Protein SDA1 homolog (Mys45A) in Drosophila melanogaster

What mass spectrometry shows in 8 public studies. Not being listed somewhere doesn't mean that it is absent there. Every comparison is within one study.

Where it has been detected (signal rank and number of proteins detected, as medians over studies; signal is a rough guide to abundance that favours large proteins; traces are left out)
* S2R+ cells  #1800 of 4200 (1 study)
* prepupa  #4300 of 6900 (1 study)

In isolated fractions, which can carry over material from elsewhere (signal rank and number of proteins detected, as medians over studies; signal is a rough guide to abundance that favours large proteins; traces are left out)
* L2-4 cells, final pellet  #610 of 3300 (1 study)
* Kc167 cells, nucleus  #660 of 3600 (1 study)

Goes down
* dissected guts of adult male Drosophila melanogaster; P. entomophila infection (6 h) vs uninfected: 1.8-fold (n=5)

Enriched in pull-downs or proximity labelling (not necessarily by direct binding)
* anti-GFP pull-downs from ovaries of transgenic Drosophila melanogaster flies; Vasa-GFP pull-down vs GFP alone: quantified only in Vasa (n=3)
* anti-FLAG pull-downs from Drosophila melanogaster ovaries; H2A.Z-FlagHA pull-down vs control pull-down: quantified only in H2A.Z bait (n=3)
* oligo-dT polyA+ RNA pull-downs from Drosophila S2 cells; UV crosslinked vs non-crosslinked: 3.7-fold (n=3)